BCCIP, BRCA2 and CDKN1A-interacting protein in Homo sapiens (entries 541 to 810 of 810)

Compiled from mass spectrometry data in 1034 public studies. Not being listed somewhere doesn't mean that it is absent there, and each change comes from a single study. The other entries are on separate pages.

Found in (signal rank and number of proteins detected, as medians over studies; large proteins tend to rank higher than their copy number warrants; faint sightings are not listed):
  hepatocytes [#2400 of 3700 (2 studies, 2000 to 2800)]
  451Lu cells [#2500 of 4000 (1 study)]
  skin [#2900 of 5200 (3 studies, 2400 to 3800)]
  liver endothelial cells [#3600 of 8400 (1 study)]
  intestinal epithelial cell monolayers [#2900 of 5500 (1 study)]
  chronic lymphocytic leukemia cells [#2500 of 3800 (3 studies, 1100 to 2700)]
  TT cells [#3600 of 8100 (1 study)]
  breast tumor [#2700 of 4600 (1 study)]
  urinary bladder [#2700 of 4600 (1 study)]
  pancreatic islets [#2900 of 5200 (2 studies, 2300 to 3500)]
  T2 cells [#2800 of 4700 (1 study)]
  pleura [#3000 of 5500 (1 study)]
  jejunal enterocytes [#3200 of 6200 (1 study)]
  HaCaT cells (Homo sapiens with Human alphaherpesvirus 1) [#3100 of 5800 (1 study)]
  nasal epithelium ALI culture (Homo sapiens with Severe acute respiratory syndrome coronavirus 2) [#2700 of 4300 (1 study)]
  MKL-1 cells (Homo sapiens with Merkel cell polyomavirus) [#2600 of 3900 (1 study)]
  MRC-5 cells (Homo sapiens with Simian adenovirus Y25 with Severe acute respiratory syndrome coronavirus 2) [#3200 of 5900 (1 study)]
  brain organoids (Homo sapiens with Oropouche virus) [#3000 of 5200 (1 study)]
  cerebellum [#2600 of 3900 (1 study)]
  BT40 cells [#2800 of 4600 (1 study)]
  bronchial epithelial cells [#2800 of 4600 (2 studies, 2100 to 3500)]
  VL-17A cells [#3200 of 6100 (1 study)]
  neurons [#3200 of 5800 (1 study)]
  monocyte-derived mature dendritic cells (Homo sapiens with Human alphaherpesvirus 2) [#2600 of 3900 (1 study)]
  medulloblastoma tumor [#3800 of 8300 (1 study)]
  testis [#3200 of 5700 (1 study)]
  CHME3 cells [#2600 of 3800 (1 study)]
  articular chondrocytes [#3600 of 7200 (1 study)]
  head and neck squamous cell carcinoma tumor [#4100 of 9200 (1 study)]
  liver [#3200 of 5400 (8 studies, middle half 2800 to 3700)]
  heart left ventricle [#3600 of 6800 (2 studies, 3200 to 3900)]
  liver metastasis [#3600 of 7000 (1 study)]
  intermediate monocytes [#2800 of 4100 (1 study)]
  lung [#4100 of 8800 (3 studies, 1700 to 4300)]
  left ventricle [#3300 of 5600 (2 studies, 3000 to 3600)]
  jejunal enteroids [#3600 of 6700 (1 study)]
  colorectal adenoma [#3500 of 6300 (2 studies, 3100 to 3900)]
  blood outgrowth endothelial cells [#4000 of 8300 (1 study)]
  OV231 cells [#3800 of 7200 (1 study)]
  oral squamous cell carcinoma [#3000 of 4600 (1 study)]
  vertebra bone marrow [#3300 of 5400 (1 study)]
  Merkel cell carcinoma xenograft tumor (Homo sapiens with Mus musculus) [#4700 of 11000 (1 study)]
  peripheral blood mononuclear cells [#3500 of 6100 (4 studies, 2600 to 3800)]
  fibroblasts (Homo sapiens with Human betaherpesvirus 5) [#3800 of 6900 (1 study)]
  right atrium [#3300 of 5200 (2 studies, 3100 to 3500)]
  left atrium [#3400 of 5300 (1 study)]
  colon [#3300 of 4800 (3 studies, 3000 to 3400)]
  iPSC-derived astrocytes (Homo sapiens with JC polyomavirus) [#4100 of 7600 (1 study)]
  bronchial epithelial cells (Homo sapiens with Severe acute respiratory syndrome-related coronavirus) [#3500 of 5400 (1 study)]
  induced hepatocytes [#3600 of 5900 (1 study)]
  transplanted colon organoids [#3900 of 6700 (1 study)]
  iPSC-derived astrocytes [#4000 of 6900 (2 studies, 3300 to 4700)]
  breast [#3900 of 6600 (2 studies, 3200 to 4600)]
  jejunal mucosa [#3900 of 6400 (1 study)]
  vertebra [#3700 of 5700 (1 study)]
  bone marrow mesenchymal stromal cells [#3800 of 5800 (1 study)]
  blood neutrophils [#3500 of 5000 (1 study)]
  bronchial epithelial cells (Homo sapiens with Severe acute respiratory syndrome coronavirus 2) [#3700 of 5400 (1 study)]
  pancreas [#4100 of 6300 (2 studies, 3800 to 4300)]
  valve interstitial cells [#4500 of 7600 (1 study)]
  MCF7 and T47D cells [#4500 of 7400 (1 study)]
  synovial fibroblasts [#4100 of 6000 (1 study)]
  KCNR cells [#4900 of 8700 (1 study)]
  Mast97 cells [#5000 of 8700 (1 study)]
  HFFF2 cells [#4400 of 6700 (1 study)]
  N/TERT-1 keratinocytes [#4500 of 6900 (1 study)]
  colon goblet cells [#4400 of 6800 (1 study)]
  kidney tubulointerstitium [#4600 of 6800 (1 study)]
  MAST109 cells [#5200 of 8700 (1 study)]

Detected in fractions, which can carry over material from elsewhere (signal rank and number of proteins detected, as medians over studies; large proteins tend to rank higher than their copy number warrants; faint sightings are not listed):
  C91/PL cells, virions (Homo sapiens with Human T-lymphotropic virus 1) [#70 of 2100 (1 study)]
  naive pluripotent stem cells, chromatin [#410 of 5600 (1 study)]
  SU-DHL-5 cells, chromatin [#330 of 3400 (1 study)]
  HEK293F cells, sucrose cushion pellet [#350 of 2000 (1 study)]
  THP-1 cells, culture medium [#350 of 2000 (1 study)]
  HCT116 cells, culture medium [#410 of 2500 (1 study)]
  HCT116 cells, cytoplasm [#450 of 3000 (2 studies, 380 to 520)]
  MIA PaCa-2 cells, soluble fraction [#390 of 2000 (1 study)]
  Jurkat cells, nucleus [#390 of 1900 (1 study)]
  HepG2 cells, culture medium [#300 of 1100 (1 study)]
  REH cells, nucleus [#340 of 1400 (1 study)]
  RKO cells, culture medium [#520 of 2200 (1 study)]
  HEK293 cells, cytosol [#660 of 3500 (1 study)]
  MDA-MB-231 cells, nucleus [#770 of 4600 (1 study)]
  HCT116 cells, nucleus [#580 of 2300 (1 study)]
  fibroblasts, cytosol (Homo sapiens with Murine respirovirus) [#930 of 5900 (1 study)]
  fibroblasts, cytosol [#970 of 6100 (1 study)]
  HEK293 cells, soluble fraction [#830 of 4300 (1 study)]
  PANC-1 cells, culture medium [#680 of 2800 (1 study)]
  HBEC34-KT cells, culture medium [#940 of 5000 (1 study)]
  SW480 cells, culture medium [#960 of 5100 (1 study)]
  HEK293F cells, cytoplasm [#1000 of 5700 (1 study)]
  HEK293F cells, cytosol [#730 of 2900 (1 study)]
  pancreatic cancer cell lines, culture medium [#900 of 4100 (1 study)]
  lung cancer cell lines, culture medium [#920 of 4100 (1 study)]
  MIA PaCa-2 cells, culture medium [#740 of 2500 (1 study)]
  HEK293 cells, nucleoplasm [#940 of 4000 (1 study)]
  colorectal cancer cell lines, culture medium [#950 of 4100 (1 study)]
  Huh7 cells, cytoplasm [#1200 of 5700 (1 study)]
  cancer-associated fibroblasts, culture medium [#1100 of 4100 (1 study)]
  MDA-MB-231 cells, cytosol [#1100 of 4200 (1 study)]
  BLaER1 cells, chromatin [#1300 of 4800 (1 study)]
  IMR-90 cells, soluble fraction [#1600 of 7100 (1 study)]
  rhabdomyosarcoma cells, membranes [#1300 of 4500 (1 study)]
  LS1034 cells, culture medium [#1500 of 5700 (1 study)]

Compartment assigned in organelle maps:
  cytosol [U2OS cells, Flp-In 293 cells, SGBS adipocytes, iPSC-CMs, CFBE41o- cells, A549 cells]
  nucleus [NCI-H1568 cells, NCI-H1975 cells, NCI-H2009 cells, HCT116 cells]

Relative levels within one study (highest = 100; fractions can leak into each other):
  HCC1937 cells 100, SK-BR-3 cells 80, HCC1954 cells 68, HCC1569 cells 62, down to BT-549 cells 43
  HCC38 cells 100, CAL-51 cells 46, SUM149PT cells 44, HCC1419 cells 40, down to BT-20 cells 34
  HCC1599 cells 100, HCC1937 cells 97, MDA-MB-468 cells 62, SUM185PE cells 62, down to BT-549 cells 47
  induced pluripotent stem cells 100, neural progenitor cells 63, cortical neurons 29
  induced pluripotent stem cells 100, embryoid bodies 72, foreskin fibroblasts 46
  RKO cells 100, HT-29 cells 89, induced pluripotent stem cells 52
  Caki-1 cells 100, ECRF24 cells 62, ACHN cells 60, A-498 cells 54, down to Caki-2 cells 46
  SET-2 cells 100, MM6 cells 88, SKM-1 cells 85, HL-60 cells 79, down to MM1 cells 40
  A375 cells 100, RPMI-7951 cells 62, SK-MEL-1 cells 52, SH-4 cells 46, down to SK-MEL-3 cells 35
  KYSE-270 cells 100, SU.86.86 cells 99, COR-L24 cells 55, TT cells 47
  embryonic stem cells 100, 2102Ep cells 99
  induced pluripotent stem cells 100, HUVEC 50, iPSC-derived endothelial cells 39
  HEK293T cells 100, SK-N-AS cells 86, CAL-33 cells 56, Jurkat cells 46
  HCT116 cells 100, HEK293T cells 66, U2OS cells 62, RPE1 cells 56
  HuH-1 cells 100, HLE cells 78, PLC/PRF/5 cells 77, HLF cells 73, down to SNU-182 cells 24
  A431 cells 100, NCI-H1975 cells 95, NCI-H2030 cells 83, SK-MEL-147 cells 73, down to MCF7 cells 41
  PANC-1 cells 100, HPAC cells 80, MIA PaCa-2 cells 66, Panc 10.05 cells 61, down to AsPC-1 cells 22
  RKO cells 100, U2OS cells 63, K562 cells 60, LNCaP cells 46, down to GAMG cells 9
  HuH-1 cells 100, HLE cells 78, PLC/PRF/5 cells 77, HLF cells 72, down to SNU-182 cells 24
  PANC-1 cells 100, PANC-1 and stellate cell co-culture 80
  PANC-1 cells 100, PANC-1 and stellate cell co-culture 87
  ES-2 cells 100, A2780 cells 58, IGROV1 cells 44, JHOC-5 cells 42, down to KURAMOCHI cells 11
  fractions of neural stem cells: cytosol 100, whole 83, nucleus 34
  fractions of HEK293T cells: whole 100, microsomes 72, SEC61b-positive ER membrane vesicles 53
  fractions of MDA-MB-231 cells: large extracellular vesicles 100, small extracellular vesicles 16, blebbisomes 10, motile vesicles 9

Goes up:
  adrenocortical tumour vs normal adrenal tissue [adrenal gland tissue from children]: 1.6-fold (n=32)
  EBV infection (2 days) vs uninfected [primary B cells isolated from human peripheral blood and cultured]: 1.5-fold (n=3)
  EBV infection (4 days) vs uninfected [primary B cells isolated from human peripheral blood and cultured]: 1.7-fold (n=3)
  EBV infection (7 days) vs uninfected [primary B cells isolated from human peripheral blood and cultured]: 1.7-fold (n=3)
  EBV infection (14 days) vs uninfected [primary B cells isolated from human peripheral blood and cultured]: 1.4-fold (n=3)
  50 µM morphine (24 h) vs untreated [extracellular vesicles released by primary human brain microvascular endothelial cells grown in culture]: 1.9-fold (n=3)
  triple-negative breast tumor vs matched adjacent non-tumor tissue [surgically resected breast tissue from patients with triple-negative breast cancer]: 2-fold (n=9)
  SARS-CoV-2 infection (24 h) vs mock [human Calu-3 cells]: 1.6-fold (n=3)
  96 h after BCR stimulation vs before stimulation [primary chronic lymphocytic leukemia B cells from peripheral blood of patients, cultured ex vivo]: 1.6-fold (n=6)
  colorectal cancer tumor vs adjacent normal tissue [colon tissue from colorectal cancer patients]: 2-fold (n=45)
  rosiglitazone vs solvent control [adipocytes differentiated in culture from stromal vascular fraction cells of human subcutaneous adipose tissue]: 1.7-fold (n=7)
  invasive carcinoma vs FOXJ1-negative epithelium [laser-microdissected epithelial cells from human fallopian tube lesions and high-grade serous carcinoma]: 1.7-fold (n=6)
  HNF4A DNA-binding domain deletion vs wild type, at day 9 [hepatic progenitor cells (day 9 of differentiation) derived from human embryonic stem cells]: 1.7-fold (n=4)
  MYC-CCNT1 modRNA vs mock transfection, 48 h [human pluripotent stem cell-derived 2D cardiomyocytes]: 1.5-fold
  chronic BRAF-inhibitor resistant vs parental, both DMSO-treated [human K029A melanoma cells]: 1.8-fold (n=3)
  hepatocellular carcinoma tumor vs adjacent non-tumor tissue [liver tissue from patients with hepatocellular carcinoma]: 2.1-fold (n=124)
  hepatocellular carcinoma tumor vs matched adjacent non-tumor tissue [liver tissue of hepatocellular carcinoma patients]: 2.7-fold (n=8)
  lung tumor vs normal tumor-adjacent tissue [lung tissue of non-small cell lung cancer patients]: 1.8-fold (n=25)
  classical Hodgkin lymphoma cells vs small lymphocytic lymphoma cells [laser-microdissected cells from FFPE lymph node tissue of a patient with composite lymphoma]: 3.2-fold (n=4, technical repeats)
  STARD7 shRNA knockdown vs control shRNA [human MCF7 breast cancer cells]: 1.6-fold (n=3)
  Melbourne Medium vs conventional DMEM, both in 2D culture [human MDA-MB-231 breast cancer cells]: 1.5-fold (n=4)
  12 h after enzymatic dissociation vs undissociated monolayer [human induced pluripotent stem cell-derived retinal pigment epithelium monolayers]: 1.5-fold (n=3)
  48 h after enzymatic dissociation vs undissociated monolayer [human induced pluripotent stem cell-derived retinal pigment epithelium monolayers]: 1.8-fold (n=3)
  enlarged cells vs contact-inhibited cells, both in palbociclib for 6 days [human RPE1 cells arrested in G1 with palbociclib]: 1.4-fold (n=3)
  rosiglitazone vs DMSO (8 days) [in vitro differentiated human SGBS adipocytes]: 1.8-fold (n=3)
  TBXT-inhibiting DARPin D4 vs control DARPin E3_5, both with non-targeting sgRNA [human UM-Chor1 chordoma cells expressing Cas9]: 2-fold (n=3)
  TBXT-inhibiting DARPin D4 vs control DARPin E3_5, both with IGFBP3 knockout [human UM-Chor1 chordoma cells expressing Cas9]: 1.8-fold (n=3)

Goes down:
  6 Gy irradiation (48 h) vs untreated, in PBRM1 knockout cells [human 1BR3-hTERT immortalized fibroblasts]: 1.6-fold (n=2)
  22Rv1 prostate cancer cells vs benign RWPE-1 cells, both in MEM [human 22Rv1 prostate cancer cells vs human RWPE-1 benign prostate epithelial cells]: 1.8-fold (n=3)
  osteogenic induction for 14 days vs growth medium (day 0), mock control cells [human ASC/TERT1 adipose-derived mesenchymal stem cells carrying an empty vector]: 1.8-fold (n=3)
  osteogenic induction for 14 days vs growth medium (day 0), control shRNA cells [human ASC/TERT1 adipose-derived mesenchymal stem cells carrying a control shRNA vector]: 1.8-fold (n=3)
  BT-549 triple-negative breast cancer cells vs non-tumorigenic MCF-10A cells [human BT-549 breast cancer cells vs human MCF-10A breast epithelial cells]: 4.1-fold (n=9)
  day 43 vs day 0 of differentiation [human cerebral organoids derived from stem cells]: 1.3-fold (n=4)
  day 70 vs day 0 of differentiation [human cerebral organoids derived from stem cells]: 1.7-fold (n=4)
  day 120 vs day 0 of differentiation [human cerebral organoids derived from stem cells]: 1.8-fold (n=4)
  1% O2 vs 20% O2 for 7 days [primary human coronary artery endothelial cells cultured for 7 days]: 1.6-fold (n=5)
  neurons vs neural progenitor cells [cortical neurons differentiated from human induced pluripotent stem cells vs neural progenitor cells differentiated from human induced pluripotent stem cells]: 2.3-fold (n=6)
  cortical organoids (IDMA medium) vs undifferentiated iPSCs [10-week cortical organoids differentiated from human induced pluripotent stem cells vs human induced pluripotent stem cells (UCLiOO017-A-1 line)]: 4.9-fold (n=3)
  14 days of differentiation (PBS) vs undifferentiated [human neural stem cells differentiated in culture for 14 days vs human neural stem cells in culture]: 1.6-fold (n=3)
  embryoid bodies vs iPSCs [embryoid bodies differentiated from human hi12 iPSCs vs human hi12 induced pluripotent stem cells]: 1.3-fold (n=3)
  embryoid body differentiation vs undifferentiated stem cells [embryoid bodies differentiated from human H9 embryonic stem cells vs human H9 embryonic stem cells]: 1.4-fold (n=3)
  YRDC knockdown vs control knockdown, both in high threonine medium [human GSC456 glioblastoma stem cells]: 1.4-fold (n=4)
  gefitinib-resistant HCC827/GR vs parental HCC827 [human HCC827 lung adenocarcinoma cells]: 1.5-fold (n=3)
  CSC-enriched spheroids in serum-free 3D culture vs adherent parental cells in serum-containing medium [human HCT116 colorectal cancer cells]: 2.2-fold (n=3)
  formalin fixation vs fresh-frozen, 120 min heat incubation [human HEK293 cells]: 5.2-fold (n=4)
  chronic heat stress 39 °C for 4 days vs 37 °C, wild type [human HEK293T cells]: 1.6-fold (n=3)
  chronic heat stress 39 °C for 4 days vs 37 °C, Hsp90α knockout [human HEK293T cells]: 1.6-fold (n=3)
  chronic heat stress 39 °C for 4 days vs 37 °C, Hsp90β knockout [human HEK293T cells]: 1.5-fold (n=3)
  day 12 of hepatogenic differentiation vs day 0 undifferentiated [human induced pluripotent stem cells undergoing hepatogenic differentiation]: 4.6-fold (n=4)
  two weeks vs one week in culture, untreated [3D spheroids of primary human hepatocytes]: 2.6-fold (n=3)
  narciclasine (24 h) vs DMSO [human HMC3 microglial cells]: 1.6-fold (n=3)
  Torin2 (24 h) vs DMSO [human HMC3 microglial cells]: 1.8-fold (n=3)
  ionizing radiation-induced senescence vs proliferating cells [human hTERT RPE-1 retinal pigment epithelial cells]: 2.7-fold (n=4)
  day 7 vs day 0 of differentiation [human imBMEP-A immortalized bone marrow erythroid progenitor cells]: 1.7-fold (n=8)
  replicative senescent vs proliferative [NP-40-insoluble fraction of human IMR90 lung fibroblasts]: 1.5-fold (n=4)
  serum starvation (0.01% FBS, 1 day) vs complete medium [proliferative early-passage human IMR90 lung fibroblasts]: 1.7-fold (n=3)
  induced hepatocytes vs iPSCs, both control [induced hepatocytes differentiated from human iPSCs in culture vs human induced pluripotent stem cells]: 3.9-fold (n=5)
  Ngn2-induced neurons (18 days) vs hiPSCs [human hiPSC-derived Ngn2-induced neurons vs human hiPSCs]: 4.4-fold (n=2)
  day 1 vs day 0 of neuronal differentiation [H9 human embryonic stem cells differentiating into induced neurons by NGN2 induction]: 1.7-fold (n=2)
  day 2 vs day 0 of neuronal differentiation [H9 human embryonic stem cells differentiating into induced neurons by NGN2 induction]: 1.8-fold (n=2)
  day 4 vs day 0 of neuronal differentiation [H9 human embryonic stem cells differentiating into induced neurons by NGN2 induction]: 1.9-fold (n=2)
  day 6 vs day 0 of neuronal differentiation [H9 human embryonic stem cells differentiating into induced neurons by NGN2 induction]: 2.6-fold (n=2); this study has 3 more such comparisons
  9 days of differentiation vs undifferentiated iPSCs [human iPSC-derived NGN2-induced glial-free excitatory neurons (igNeurons) differentiated from iPSCs]: 6.1-fold (n=3)
  day 7 of neuronal induction vs undifferentiated iPSCs [human iPSC-derived cells carrying doxycycline-inducible NGN2, cultured feeder-free]: 3.2-fold (n=3)
  day 14 of neuronal induction vs undifferentiated iPSCs [human iPSC-derived cells carrying doxycycline-inducible NGN2, cultured feeder-free]: 4.5-fold (n=3)
  day 60 vs day 5 of maturation, wild type [human iPSC-derived cardiomyocytes]: 5-fold (n=3)
  day 60 vs day 5 of maturation, cTnC D65A mutant [human iPSC-derived cardiomyocytes]: 3.7-fold (n=3)
  iPSC-derived endothelial cells (day 21) vs undifferentiated iPSCs [human iPSC-derived endothelial cells vs human induced pluripotent stem cells]: 2.6-fold (n=3)
  day 17 of differentiation vs day 0 [human induced pluripotent stem cells differentiated into keratinocytes in culture]: 3.5-fold (n=5)
  day 7 of neuronal differentiation vs undifferentiated iPSCs [human KOLF2.1J iPSCs differentiated into neurons in culture]: 3.2-fold (n=5)
  day 10 of neuronal differentiation vs undifferentiated iPSCs [human KOLF2.1J iPSCs differentiated into neurons in culture]: 5.7-fold (n=5)
  day 14 of neuronal differentiation vs undifferentiated iPSCs [human KOLF2.1J iPSCs differentiated into neurons in culture]: 8-fold (n=5)
  day 21 of neuronal differentiation vs undifferentiated iPSCs [human KOLF2.1J iPSCs differentiated into neurons in culture]: 9.6-fold (n=5)
  day 28 of neuronal differentiation vs undifferentiated iPSCs [human KOLF2.1J iPSCs differentiated into neurons in culture]: 4.3-fold (n=5)
  day 5 vs day 0 of doxycycline-induced NGN3 differentiation [human NGN3-inducible iPSC-derived neurons (NGN3m line) differentiated in culture]: 2.1-fold (n=3)
  day 5 vs day 3 of doxycycline-induced NGN3 differentiation [human NGN3-inducible iPSC-derived neurons (NGN3m line) differentiated in culture]: 2-fold (n=3)
  day 7 of differentiation vs day 0 iPSCs [human Ff-I01 iPSCs differentiated into hepatocyte-like cells in 2D culture]: 1.5-fold (n=3)
  day 9 of differentiation vs day 0 iPSCs [human Ff-I01 iPSCs differentiated into hepatocyte-like cells in 2D culture]: 1.8-fold (n=3)
  day 11 of differentiation vs day 0 iPSCs [human Ff-I01 iPSCs differentiated into hepatocyte-like cells in 2D culture]: 2.5-fold (n=3)
  day 13 of differentiation vs day 0 iPSCs [human Ff-I01 iPSCs differentiated into hepatocyte-like cells in 2D culture]: 3.9-fold (n=3); this study has 2 more such comparisons
  differentiation day 4 (96 h) vs proliferating myoblasts (day -1) [immortalized human KM155C25 skeletal muscle satellite cells]: 1.4-fold (n=3)
  day 15 of differentiation vs day 0, wild type [human LUHMES cells differentiated towards neurons in culture]: 4.3-fold (n=3)
  TGF-β1 (10 days) vs untreated [human MCF10A cells]: 1.6-fold (n=2)
  palbociclib (7 days) vs DMSO, in serum-containing medium [human MDA-MB-231 breast cancer cells]: 2.7-fold (n=2)
  palbociclib (7 days) vs DMSO, serum-free medium for the last 24 h [human MDA-MB-231 breast cancer cells]: 2.1-fold (n=3)
  differentiation time point 10 vs time point 1 [human iPSC-derived patterned motor neurons]: 3.3-fold (n=2)
  PC3 prostate cancer cells vs benign RWPE-1 cells, both in MEM [human PC3 prostate cancer cells vs human RWPE-1 benign prostate epithelial cells]: 3-fold (n=3)
  day 3 vs day 0 of neuronal induction, 2D culture [human ReNcell neural stem cells differentiated into neurons]: 2.5-fold (n=2)
  day 8 vs day 0 of neuronal induction, 2D culture [human ReNcell neural stem cells differentiated into neurons]: 3.2-fold (n=2)
  day 18 vs day 0 of neuronal induction, 2D culture [human ReNcell neural stem cells differentiated into neurons]: 3.3-fold (n=2)
  day 3 vs day 0 of neuronal induction, 3D culture [human ReNcell neural stem cells differentiated into neurons]: 2-fold (n=2); this study has 2 more such comparisons
  palbociclib 6 days vs 2 days [human RPE1 cells arrested in G1 with palbociclib]: 1.4-fold (n=3)
  differentiated vs undifferentiated, wild type [human SH-SY5Y neuroblastoma cells]: 1.5-fold (n=3)
  retinoic acid in 10% FBS for 6 days vs undifferentiated [human SH-SY5Y neuroblastoma cells]: 1.6-fold (n=3)
  retinoic acid then retinoic acid plus TPA in 10% FBS for 6 days vs undifferentiated [human SH-SY5Y neuroblastoma cells]: 1.6-fold (n=3)
  8 days vs 0 min of differentiation [human pluripotent stem cells differentiating into cerebral organoids]: 1.3-fold (n=4)
  TNF plus cycloheximide (4 h) vs before treatment [culture supernatant of human THP-1 cells]: 1.6-fold (n=4)
  TNF plus cycloheximide (24 h) vs before treatment [culture supernatant of human THP-1 cells]: 2.3-fold (n=4)
  40 nM bis-HTE-dd-cGAMP for 18 h vs untreated [human THP-1 monocytic cells]: 1.6-fold (n=4)
  1 mM glyoxal (48 h) vs untreated [primary human umbilical vein endothelial cells (HUVEC)]: 2.4-fold (n=4)

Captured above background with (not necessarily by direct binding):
  RAF1 catalytic domain-TurboID vs GFP-TurboID, both in full medium [streptavidin pull-downs of biotinylated proteins from human cells with doxycycline-inducible TurboID fusions]: 3.7-fold (n=3)
  BirA*-GR pull-down vs BirA* alone, both vehicle-treated [BioID streptavidin pull-downs of BirA*-GR from human Flp-In T-REx 293 cells vs streptavidin pull-downs of BirA* control from human Flp-In T-REx 293 cells]: 7.8-fold (n=2)
  RBM42-APEX2 pull-down vs parental control without APEX2, both etoposide-treated [streptavidin pull-downs of biotinylated nuclear proteins from human HCT116 cells]: 3-fold (n=3)
  FLAG-USP19 pull-down vs FLAG-MXRA8 pull-down [anti-FLAG pull-downs from human HEK293T cells]: 2.2-fold (n=4)
  BBS6-GFP pull-down vs GFP alone [anti-GFP pull-downs from human HEK293T cells transfected with GFP constructs]: quantified only in BBS6 bait (n=4)
  WEL028 (1 µM, 48 h) probe pull-down vs DMSO vehicle, FES S700C knock-in [WEL028 probe streptavidin pull-downs from human HL-60 cells differentiated towards macrophages with PMA (16 nM, 48 h)]: quantified only in S700C WEL028 (n=3)
  EV RNA-tagged pull-down vs control, 5 h co-incubation [RNA-binding protein pull-downs from human Jurkat T cells co-incubated with EVs from RBE cells]: quantified only in EV RNA 5 h (n=3)
  anti-ER pull-down vs rabbit IgG, both Nutlin-treated [RIME pull-downs from human MCF7 cells]: quantified only in ER Nutlin (n=4)
  probe 12 pull-down vs DMSO [streptavidin pull-downs from human RAMOS cells labelled in cells with an alkyne probe]: 6.7-fold (n=3)

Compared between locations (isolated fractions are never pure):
  embryonal carcinoma cells vs foreskin fibroblasts [Homo sapiens]: quantified only in EC cells (n=3)
  cancer-associated fibroblasts vs cancer cell lines [Homo sapiens]: 1.9-fold lower (n=3)
  nucleus vs cytosol, resting cells [Homo sapiens CD4+ T cells]: 2-fold lower (n=3)
  membrane/organelle fraction vs cytosol, resting cells [Homo sapiens CD4+ T cells]: 1.5-fold lower (n=3)
  embryonic stem cells vs foreskin fibroblasts [Homo sapiens]: quantified only in hESCs (n=3)
  fibroblasts vs iPSCs [Homo sapiens]: 2.1-fold lower (n=3)
  foreskin fibroblasts vs H9 embryonic stem cells [Homo sapiens]: 1.5-fold lower (n=3)
  foreskin fibroblasts vs HS980 embryonic stem cells [Homo sapiens]: 1.5-fold lower (n=3)
  HCT116 vs HCT15 cells, both with BSA vehicle [Homo sapiens]: 1.6-fold higher (n=6)
  nuclear fraction vs cytoplasmic fraction [Homo sapiens HEK293F cells]: 1.9-fold lower (n=4)
  microsomes vs cell lysate [human HEK293T cells expressing cleavable epitope-tagged REEP5]: 1.4-fold lower (n=3)
  microsomes vs cell lysate [human HEK293T cells expressing cleavable epitope-tagged SEC61b]: 1.4-fold lower (n=3)
  HLE cells vs PH5CH hepatocytes [Homo sapiens]: 1.6-fold higher (n=3)
  HT-29 cells vs iPSCs [Homo sapiens]: 1.7-fold higher (n=3)
  HUVECs vs iPSCs [Homo sapiens]: 2-fold lower (n=3)
  KURAMOCHI vs OVSAHO cells [Homo sapiens]: 3.1-fold lower (n=6)
  KURAMOCHI vs NIHOVCAR3 cells [Homo sapiens]: 3.3-fold lower (n=6)
  KURAMOCHI vs CAOV3 cells [Homo sapiens]: 3.2-fold lower (n=6)
  CD44-negative GLAST-negative oligodendrocyte-like cells vs CD44-positive GLAST-positive astrocyte-like cells [sorted cells of the IDH1-mutant astrocytoma-derived line LGG275 after growth factor withdrawal]: 1.6-fold higher (n=3)
  MCF-7 vs HEK293 cells [Homo sapiens]: 2.6-fold lower (n=3)
  MoVes vs small EVs [extracellular vesicles from human MDA-MB-231 breast cancer cells]: 1.7-fold lower (n=3)
  nucleus vs whole cell input [human neural stem cells]: 2.2-fold lower (n=4)
  nucleus vs cytosol [human neural stem cells]: 2.8-fold lower (n=4)
  hSYN1::dTomato+ neurons vs SOX2::EGFP+ progenitors at day 40 [Homo sapiens]: 1.6-fold lower (n=3)
  hSYN1::dTomato+ neurons vs SOX2::EGFP+ progenitors at day 60 [Homo sapiens]: 1.3-fold lower (n=3)
  RKO cells vs iPSCs [Homo sapiens]: 1.9-fold higher (n=3)
  SCC-25 cells vs HSC-6 cells [Homo sapiens]: 1.9-fold higher (n=3)
  extracellular vesicles vs whole cell lysate [Homo sapiens trophectoderm stem cells]: 1.5-fold lower (n=6)

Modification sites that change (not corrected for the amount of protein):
  S112 and/or S115 phosphorylation (Q9P287): ETC-159 (56 h) vs vehicle [orthotopic xenograft tumours of human HPAF-II pancreatic cancer cells in NSG mice]: 4.9-fold lower (n=5)
  S234 phosphorylation (Q9P287): USP7 inhibitor (2 h) vs untreated [human retinal pigment epithelial cells]: 1.8-fold higher (n=3)